== RNA helicase (CELE_Y23H5B.6) in Caenorhabditis elegans ==

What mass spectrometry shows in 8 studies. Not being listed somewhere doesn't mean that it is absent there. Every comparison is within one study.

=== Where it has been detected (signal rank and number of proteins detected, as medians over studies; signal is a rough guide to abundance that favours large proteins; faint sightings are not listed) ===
- young adult	rank 2300 of 5200 (2 studies, 2100 to 2500)
- whole body	rank 3100 of 5100 (3 studies, 3100 to 3200)
- whole organism	rank 2900 of 4100 (2 studies, 2600 to 3100)

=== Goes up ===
- day 15 vs day 1 of adulthood, wild type, in whole adult C. elegans worms: 2.5× (n=4)
- ncl-1 RNAi vs control RNAi at adult day 2, in whole adult Caenorhabditis elegans worms fed E. coli HT115: 1.7× (n=5)
- ncl-1 RNAi vs control RNAi at adult day 6, in whole adult Caenorhabditis elegans worms fed E. coli HT115: 2.1× (n=5)
- ncl-1 RNAi vs control RNAi at adult day 12, in whole adult Caenorhabditis elegans worms fed E. coli HT115: 2.7× (n=5)

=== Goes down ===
- UV-B (60 mJ/cm2, 6 h) vs mock treatment, in whole L1 larvae of Caenorhabditis elegans (wild type N2): 1.7× (n=5)